# Dscam1, Cell adhesion molecule Dscam1 in Drosophila melanogaster

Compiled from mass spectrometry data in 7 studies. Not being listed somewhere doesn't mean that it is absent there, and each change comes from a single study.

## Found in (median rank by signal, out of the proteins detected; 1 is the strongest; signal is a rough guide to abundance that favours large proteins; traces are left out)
  S2R+ cells [rank 1100 of 4200 (1 study)]
  prepupa [rank 1500 of 6900 (1 study)]
  head [rank 2000 of 5300 (3 studies, 1700 to 2600)]
  larva [rank 2400 of 5100 (2 studies, 1500 to 3200)]

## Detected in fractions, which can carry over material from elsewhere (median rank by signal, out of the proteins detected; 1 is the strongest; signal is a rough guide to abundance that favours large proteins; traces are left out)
  S2 cells, lipid droplets [rank 1000 of 4100 (1 study)]

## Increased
  whole third instar Drosophila melanogaster larvae; POLγ exonuclease-deficient mtDNA mutator vs tamas wild-type control: 1.7× (n=4)

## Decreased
  whole third instar Drosophila melanogaster larvae; heterozygous atg2 mutation vs mtDNA mutator alone: 2.4× (n=4)
  whole third instar Drosophila melanogaster larvae; heterozygous dilp1 mutation vs mtDNA mutator alone: 2.4× (n=4)
  whole third instar Drosophila melanogaster larvae; heterozygous tim14 mutation vs mtDNA mutator alone: 2× (n=4)